# Pseudomonas putida PP_2264 (Sugar ABC transporter, periplasmic sugar-binding protein)

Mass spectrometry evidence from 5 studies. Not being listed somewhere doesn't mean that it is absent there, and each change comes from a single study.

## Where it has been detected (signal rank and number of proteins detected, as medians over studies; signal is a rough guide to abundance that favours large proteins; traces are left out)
- cultured cells; #1300 of 2100 (1 study)

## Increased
- engineered Pseudomonas putida KT2440 strain 2162 cells | fleQ deletion vs parent strain | quantified only in fleQ deletion (n=4)
- engineered Pseudomonas putida KT2440 strain 2162 cells | gacA deletion vs parent strain | quantified only in gacA deletion (n=4)

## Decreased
- engineered Pseudomonas putida KT2440 strain grown in M9 minimal medium | L-malate added to D-alanine vs D-alanine alone | quantified only in alanine (n=3)
- Pseudomonas putida KT2440 cells | 0.5 uM PQQ vs DMSO, start-phase culture | 2-fold (n=4)
- Pseudomonas putida KT2440 cells | 50 uM PQQ vs DMSO, start-phase culture | 2.5-fold (n=4)
- rhamnolipid-producing Pseudomonas putida JAG1 (KT2440 derivative) cells grown in M9 mineral medium | acetate vs glucose as sole carbon source | 4.3-fold (n=5)